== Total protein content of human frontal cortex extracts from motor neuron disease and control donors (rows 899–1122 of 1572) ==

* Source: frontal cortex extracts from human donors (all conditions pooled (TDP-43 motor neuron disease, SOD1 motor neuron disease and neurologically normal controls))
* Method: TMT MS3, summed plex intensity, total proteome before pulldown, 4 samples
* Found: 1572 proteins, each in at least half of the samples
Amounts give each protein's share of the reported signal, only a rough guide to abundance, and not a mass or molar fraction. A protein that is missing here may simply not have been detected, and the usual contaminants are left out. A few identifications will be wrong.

Rank	Gene	Protein id	Protein	Abundance (ppm)	Found in
899	PTMS	P20962	Parathymosin	43	4/4
900	DDX17	Q92841	Probable ATP-dependent RNA helicase DDX17	43	4/4
901	CARHSP1	Q9Y2V2	Calcium-regulated heat-stable protein 1	42	4/4
902	PCBD1/PCBD2	P61457	Pterin-4-alpha-carbinolamine dehydratase	42	4/4
903	NDUFV2	P19404	NADH dehydrogenase [ubiquinone] flavoprotein 2, mitochondrial	42	4/4
904	PITHD1	Q9GZP4	PITH domain-containing protein 1	42	4/4
905	ANXA11	P50995	Annexin A11	42	4/4
906	SRP14	P37108	Signal recognition particle 14 kDa protein	42	4/4
907	GLIPR2	Q9H4G4	Golgi-associated plant pathogenesis-related protein 1	42	4/4
908	SRSF3	P84103	Serine/arginine-rich splicing factor 3	42	4/4
909	PHYHIP	Q92561	Phytanoyl-CoA hydroxylase-interacting protein	42	4/4
910	RACK1	P63244	Small ribosomal subunit protein RACK1	41	4/4
911	TXNDC17	Q9BRA2	Thioredoxin domain-containing protein 17	41	4/4
912	PPP1R14A	Q96A00	Protein phosphatase 1 regulatory subunit 14A	41	4/4
913	IDI1	Q13907	Isopentenyl-diphosphate Delta-isomerase 1	41	4/4
914	EPHX1	P07099	Epoxide hydrolase 1	41	4/4
915	HNRNPR	O43390	Heterogeneous nuclear ribonucleoprotein R	41	4/4
916	CALB2	P22676	Calretinin	41	4/4
917	ADD3	Q9UEY8	Gamma-adducin	40	4/4
918	HAPLN4	Q86UW8	Hyaluronan and proteoglycan link protein 4	40	4/4
919	DNAJA1	P31689	DnaJ homolog subfamily A member 1	40	3/4
920	HINT2	Q9BX68	Adenosine 5'-monophosphoramidase HINT2	40	4/4
921	S100A16	Q96FQ6	Protein S100-A16	40	4/4
922	CUL3	Q13618	Cullin-3	40	4/4
923	AP3D1	O14617	AP-3 complex subunit delta-1	40	4/4
924	TLN2	Q9Y4G6	Talin-2	39	4/4
925	PGAM2	P15259	Phosphoglycerate mutase 2	39	4/4
926	COX6B1	P14854	Cytochrome c oxidase subunit 6B1	39	4/4
927	RGS7	P49802	Regulator of G-protein signaling 7	39	4/4
928	CA4	P22748	Carbonic anhydrase 4	39	4/4
929	PCYOX1	Q9UHG3	Prenylcysteine oxidase 1	39	4/4
930	FLNB	O75369	Filamin-B	39	4/4
931	PAFAH1B1	P43034	Platelet-activating factor acetylhydrolase IB subunit beta	38	4/4
932	KHDRBS1	Q07666	KH domain-containing, RNA-binding, signal transduction-associated protein 1	38	4/4
933	CD200	P41217	OX-2 membrane glycoprotein	38	4/4
934	RPS13	P62277	Small ribosomal subunit protein uS15	38	4/4
935	NDUFS2	O75306	NADH dehydrogenase [ubiquinone] iron-sulfur protein 2, mitochondrial	38	4/4
936	PDAP1	Q13442	28 kDa heat- and acid-stable phosphoprotein	38	4/4
937	RPL15	P61313	Large ribosomal subunit protein eL15	37	4/4
938	NSFL1C	Q9UNZ2	NSFL1 cofactor p47	37	4/4
939	F3	P13726	Tissue factor	37	4/4
940	PFDN2	Q9UHV9	Prefoldin subunit 2	37	4/4
941	KLC1	Q07866	Kinesin light chain 1	37	4/4
942	RPL17	P18621	Large ribosomal subunit protein uL22	37	4/4
943	HIBADH	P31937	3-hydroxyisobutyrate dehydrogenase, mitochondrial	37	4/4
944	FKBP4	Q02790	Peptidyl-prolyl cis-trans isomerase FKBP4	37	4/4
945	NT5DC3	Q86UY8	5'-nucleotidase domain-containing protein 3	36	4/4
946	TPRG1L	Q5T0D9	Tumor protein p63-regulated gene 1-like protein	36	4/4
947	LHPP	Q9H008	Phospholysine phosphohistidine inorganic pyrophosphate phosphatase	36	4/4
948	RPL3	P39023	Large ribosomal subunit protein uL3	36	4/4
949	ME1	P48163	NADP-dependent malic enzyme	36	4/4
950	UFC1	Q9Y3C8	Ubiquitin-fold modifier-conjugating enzyme 1	36	4/4
951	MCTS1/MCTS2	Q9ULC4	Malignant T-cell-amplified sequence 1	36	4/4
952	CAP2	P40123	Adenylyl cyclase-associated protein 2	36	4/4
953	EDF1	O60869	Endothelial differentiation-related factor 1	36	4/4
954	C4B/C4A	P0C0L5	Complement C4-B	35	4/4
955	SLC25A22	Q9H936	Mitochondrial glutamate carrier 1	35	4/4
956	CYB5R2	Q6BCY4	NADH-cytochrome b5 reductase 2	35	4/4
957	PRKCA	P17252	Protein kinase C alpha type	35	4/4
958	PRXL2A	Q9BRX8	Peroxiredoxin-like 2A	35	4/4
959	AHSA1	O95433	Activator of 90 kDa heat shock protein ATPase homolog 1	35	4/4
960	BSG	P35613	Basigin	35	4/4
961	ANXA1	P04083	Annexin A1	35	4/4
962	ARL6IP5	O75915	PRA1 family protein 3	34	4/4
963	CAPNS1	P04632	Calpain small subunit 1	34	4/4
964	OAT	P04181	Ornithine aminotransferase, mitochondrial	34	4/4
965	NAGK	Q9UJ70	N-acetyl-D-glucosamine kinase	34	4/4
966	PA2G4	Q9UQ80	Proliferation-associated protein 2G4	34	4/4
967	SHTN1	A0MZ66	Shootin-1	34	4/4
968	ACAA2	P42765	3-ketoacyl-CoA thiolase, mitochondrial	34	4/4
969	CHMP4B/CHMP4BP1	Q9H444	Charged multivesicular body protein 4b	34	4/4
970	ATL1	Q8WXF7	Atlastin-1	34	4/4
971	IMMT	Q16891	MICOS complex subunit MIC60	34	4/4
972	RAB5C	P51148	Ras-related protein Rab-5C	34	4/4
973	ACOT1/ACOT2	Q86TX2	Acyl-coenzyme A thioesterase 1	34	4/4
974	PRELP	P51888	Prolargin	33	4/4
975	FAHD2A/FAHD2B	Q96GK7	Oxaloacetate tautomerase FAHD2A, mitochondrial	33	4/4
976	IVD	P26440	Isovaleryl-CoA dehydrogenase, mitochondrial	33	4/4
977	SMAP1	Q8IYB5	Stromal membrane-associated protein 1	33	4/4
978	CORO2B	Q9UQ03	Coronin-2B	33	4/4
979	OPALIN	Q96PE5	Opalin	33	4/4
980	RPS14	P62263	Small ribosomal subunit protein uS11	33	4/4
981	DNM3	Q9UQ16	Dynamin-3	33	4/4
982	TIMM9	Q9Y5J7	Mitochondrial import inner membrane translocase subunit Tim9	33	4/4
983	PDCD5	O14737	Programmed cell death protein 5	33	4/4
984	PRPSAP1	Q14558	Phosphoribosyl pyrophosphate synthase-associated protein 1	33	4/4
985	DCXR	Q7Z4W1	L-xylulose reductase	33	4/4
986	DHX9	Q08211	ATP-dependent RNA helicase A	33	4/4
987	RPL13	P26373	Large ribosomal subunit protein eL13	32	3/4
988	ADSS2	P30520	Adenylosuccinate synthetase isozyme 2	32	4/4
989	GATM	P50440	Glycine amidinotransferase, mitochondrial	32	4/4
990	FGF1	P05230	Fibroblast growth factor 1	32	4/4
991	MCAM	P43121	Cell surface glycoprotein MUC18	32	4/4
992	PTGR2	Q8N8N7	Prostaglandin reductase 2	32	4/4
993	PFDN6	O15212	Prefoldin subunit 6	32	4/4
994	TCEAL5/TCEAL3	Q5H9L2	Transcription elongation factor A protein-like 5	32	4/4
995	GGH	Q92820	Gamma-glutamyl hydrolase	32	4/4
996	PACSIN2	Q9UNF0	Protein kinase C and casein kinase substrate in neurons protein 2	32	4/4
997	PSMB2	P49721	Proteasome subunit beta type-2	31	4/4
998	DAG1	Q14118	Dystroglycan 1	31	4/4
999	CMPK1	P30085	UMP-CMP kinase	31	4/4
1000	PPME1	Q9Y570	Protein phosphatase methylesterase 1	31	4/4
1001	NPC2	P61916	NPC intracellular cholesterol transporter 2	31	4/4
1002	DYNLRB1	Q9NP97	Dynein light chain roadblock-type 1	31	4/4
1003	NANS	Q9NR45	N-acetylneuraminate-9-phosphate synthase	31	4/4
1004	DCTN3	O75935	Dynactin subunit 3	31	4/4
1005	RPS10/RPS10P5	P46783	Small ribosomal subunit protein eS10	31	4/4
1006	SSB	P05455	Lupus La protein	31	4/4
1007	IGHG3	P01860	Immunoglobulin heavy constant gamma 3	31	4/4
1008	RPS4X/RPS4Y1/RPS4Y2	P62701	Small ribosomal subunit protein eS4, X isoform	30	4/4
1009	TXN2	Q99757	Thioredoxin, mitochondrial	30	4/4
1010	PNP	P00491	Purine nucleoside phosphorylase	30	4/4
1011	USP5	P45974	Ubiquitin carboxyl-terminal hydrolase 5	30	4/4
1012	ATP2A2	P16615	Sarcoplasmic/endoplasmic reticulum calcium ATPase 2	30	4/4
1013	TAF15	Q92804	TATA-binding protein-associated factor 2N	30	4/4
1014	CAPG	P40121	Macrophage-capping protein	30	4/4
1015	RTCB	Q9Y3I0	RNA-splicing ligase RtcB homolog	30	4/4
1016	RPL9	P32969	Large ribosomal subunit protein uL6	30	4/4
1017	HSD17B4	P51659	Peroxisomal multifunctional enzyme type 2	30	4/4
1018	DLG1	Q12959	Disks large homolog 1	30	4/4
1019	ELOC	Q15369	Elongin-C	30	4/4
1020	SCG2	P13521	Secretogranin-2	30	4/4
1021	CLSTN1	O94985	Calsyntenin-1	30	4/4
1022	SLC4A4	Q9Y6R1	Electrogenic sodium bicarbonate cotransporter 1	30	4/4
1023	LETM1	O95202	Mitochondrial proton/calcium exchanger protein	29	4/4
1024	MECR	Q9BV79	Enoyl-[acyl-carrier-protein] reductase, mitochondrial	29	4/4
1025	MAOA	P21397	Amine oxidase [flavin-containing] A	29	3/4
1026	PREPL	Q4J6C6	Prolyl endopeptidase-like	29	4/4
1027	SLC4A10/SLC4A8	Q6U841	Sodium-driven chloride bicarbonate exchanger	29	4/4
1028	TIPRL	O75663	TIP41-like protein	29	4/4
1029	NDUFV1	P49821	NADH dehydrogenase [ubiquinone] flavoprotein 1, mitochondrial	29	4/4
1030	TFAM	Q00059	Transcription factor A, mitochondrial	29	4/4
1031	PARP1	P09874	Poly [ADP-ribose] polymerase 1	29	4/4
1032	MACROD1	Q9BQ69	ADP-ribose glycohydrolase MACROD1	29	4/4
1033	ZC2HC1A	Q96GY0	Zinc finger C2HC domain-containing protein 1A	29	3/4
1034	WASL	O00401	Actin nucleation-promoting factor WASL	28	4/4
1035	SCAI	Q8N9R8	Protein SCAI	28	4/4
1036	SYN3	O14994	Synapsin-3	28	4/4
1037	CMBL	Q96DG6	Carboxymethylenebutenolidase homolog	28	4/4
1038	PPP3CB	P16298	Serine/threonine-protein phosphatase 2B catalytic subunit beta isoform	28	4/4
1039	PRKACB	P22694	cAMP-dependent protein kinase catalytic subunit beta	28	4/4
1040	TXNDC12	O95881	Thioredoxin domain-containing protein 12	28	4/4
1041	APMAP	Q9HDC9	Adipocyte plasma membrane-associated protein	28	4/4
1042	AP1M1	Q9BXS5	AP-1 complex subunit mu-1	28	4/4
1043	PSMD2	Q13200	26S proteasome non-ATPase regulatory subunit 2	27	4/4
1044	CTSH	P09668	Pro-cathepsin H	27	4/4
1045	BLVRA	P53004	Biliverdin reductase A	27	4/4
1046	GPD2	P43304	Glycerol-3-phosphate dehydrogenase, mitochondrial	27	4/4
1047	APLP1	P51693	Amyloid beta precursor like protein 1	27	4/4
1048	DPP10	Q8N608	Inactive dipeptidyl peptidase 10	27	4/4
1049	TXNRD1	Q16881	Thioredoxin reductase 1, cytoplasmic	27	4/4
1050	COMT	P21964	Catechol O-methyltransferase	27	4/4
1051	LAMP2	P13473	Lysosome-associated membrane glycoprotein 2	27	4/4
1052	KBTBD11	O94819	Kelch repeat and BTB domain-containing protein 11	27	4/4
1053	PMP2	P02689	Myelin P2 protein	26	4/4
1054	FN3KRP	Q9HA64	Ketosamine-3-kinase	26	4/4
1055	GGCT	O75223	Gamma-glutamylcyclotransferase	26	4/4
1056	PHB2	Q99623	Prohibitin-2	26	4/4
1057	PEPD	P12955	Xaa-Pro dipeptidase	26	4/4
1058	SPR	P35270	Sepiapterin reductase	26	4/4
1059	PSMB6	P28072	Proteasome subunit beta type-6	26	4/4
1060	NUDT21	O43809	Cleavage and polyadenylation specificity factor subunit 5	26	4/4
1061	GNG7	O60262	Guanine nucleotide-binding protein G(I)/G(S)/G(O) subunit gamma-7	26	4/4
1062	HPCAL4	Q9UM19	Hippocalcin-like protein 4	26	4/4
1063	SUGT1	Q9Y2Z0	Protein SGT1 homolog	26	4/4
1064	ROCK2	O75116	Rho-associated protein kinase 2	26	4/4
1065	CLASP2	O75122	CLIP-associating protein 2	26	4/4
1066	AASDHPPT	Q9NRN7	L-aminoadipate-semialdehyde dehydrogenase-phosphopantetheinyl transferase	26	4/4
1067	MATR3	P43243	Matrin-3	26	4/4
1068	SERPINE2	P07093	Glia-derived nexin	26	4/4
1069	NDUFA5	Q16718	NADH dehydrogenase [ubiquinone] 1 alpha subcomplex subunit 5	26	4/4
1070	AAK1	Q2M2I8	AP2-associated protein kinase 1	26	4/4
1071	OGDHL	Q9ULD0	2-oxoglutarate dehydrogenase-like, mitochondrial	25	4/4
1072	CD99L2	Q8TCZ2	CD99 antigen-like protein 2	25	4/4
1073	FDPS	P14324	Farnesyl pyrophosphate synthase	25	4/4
1074	NRXN3	Q9Y4C0	Neurexin-3	25	4/4
1075	AK2	P54819	Adenylate kinase 2, mitochondrial	25	4/4
1076	CAPN2	P17655	Calpain-2 catalytic subunit	25	4/4
1077	PTP4A2/PTP4A1	Q12974	Protein tyrosine phosphatase type IVA 2	25	3/4
1078	DCTN6	O00399	Dynactin subunit 6	25	4/4
1079	DPP7	Q9UHL4	Dipeptidyl peptidase 2	25	4/4
1080	TST	Q16762	Thiosulfate sulfurtransferase	25	4/4
1081	GNAI1/GNAI3	P63096	Guanine nucleotide-binding protein G(i) subunit alpha-1	25	4/4
1082	ITIH4	Q14624	Inter-alpha-trypsin inhibitor heavy chain H4	24	4/4
1083	ACADSB	P45954	Short/branched chain specific acyl-CoA dehydrogenase, mitochondrial	24	4/4
1084	RPS24	P62847	Small ribosomal subunit protein eS24	24	4/4
1085	PDE2A	O00408	cGMP-dependent 3',5'-cyclic phosphodiesterase	24	4/4
1086	BPNT1	O95861	3'(2'),5'-bisphosphate nucleotidase 1	24	4/4
1087	HNRNPH1	P31943	Heterogeneous nuclear ribonucleoprotein H	24	4/4
1088	HDHD3	Q9BSH5	Haloacid dehalogenase-like hydrolase domain-containing protein 3	24	4/4
1089	SERPINA3	P01011	Alpha-1-antichymotrypsin	24	4/4
1090	PLPBP	O94903	Pyridoxal phosphate homeostasis protein	24	4/4
1091	H1-3	P16402	Histone H1.3	24	4/4
1092	SGTA	O43765	Small glutamine-rich tetratricopeptide repeat-containing protein alpha	24	4/4
1093	EWSR1	Q01844	RNA-binding protein EWS	24	4/4
1094	HEBP2	Q9Y5Z4	Heme-binding protein 2	24	4/4
1095	ATP5PF	P18859	ATP synthase peripheral stalk subunit F6, mitochondrial	24	4/4
1096	NDUFS3	O75489	NADH dehydrogenase [ubiquinone] iron-sulfur protein 3, mitochondrial	24	4/4
1097	ACYP1	P07311	Acylphosphatase-1	24	4/4
1098	HEXB	P07686	Beta-hexosaminidase subunit beta	24	4/4
1099	NUDT5	Q9UKK9	ADP-sugar pyrophosphatase	24	4/4
1100	ENDOD1	O94919	Endonuclease domain-containing 1 protein	24	4/4
1101	SCAMP1	O15126	Secretory carrier-associated membrane protein 1	23	3/4
1102	PON2	Q15165	Serum paraoxonase/arylesterase 2	23	4/4
1103	PRPSAP2	O60256	Phosphoribosyl pyrophosphate synthase-associated protein 2	23	4/4
1104	COPS5	Q92905	COP9 signalosome complex subunit 5	23	4/4
1105	RCN2	Q14257	Reticulocalbin-2	23	4/4
1106	CRABP1	P29762	Cellular retinoic acid-binding protein 1	23	4/4
1107	SLC25A12	O75746	Electrogenic aspartate/glutamate antiporter SLC25A12, mitochondrial	23	4/4
1108	COPS3	Q9UNS2	COP9 signalosome complex subunit 3	23	4/4
1109	ATP6V0D2	Q8N8Y2	V-type proton ATPase subunit d 2	23	4/4
1110	SNTA1	Q13424	Alpha-1-syntrophin	23	4/4
1111	RPL6	Q02878	Large ribosomal subunit protein eL6	23	4/4
1112	ISCU	Q9H1K1	Iron-sulfur cluster assembly enzyme ISCU	23	4/4
1113	LRPPRC	P42704	Leucine-rich PPR motif-containing protein, mitochondrial	23	4/4
1114	VPS26B	Q4G0F5	Vacuolar protein sorting-associated protein 26B	22	4/4
1115	SGIP1	Q9BQI5	SH3-containing GRB2-like protein 3-interacting protein 1	22	4/4
1116	RAB4B	P61018	Ras-related protein Rab-4B	22	4/4
1117	PPM1A	P35813	Protein phosphatase 1A	22	4/4
1118	LAMP1	P11279	Lysosome-associated membrane glycoprotein 1	22	4/4
1119	ARPC5	O15511	Actin-related protein 2/3 complex subunit 5	22	4/4
1120	CASK	O14936	Peripheral plasma membrane protein CASK	22	4/4
1121	TRA2B	P62995	Transformer-2 protein homolog beta	22	4/4
1122	PDXK	O00764	Pyridoxal kinase	22	4/4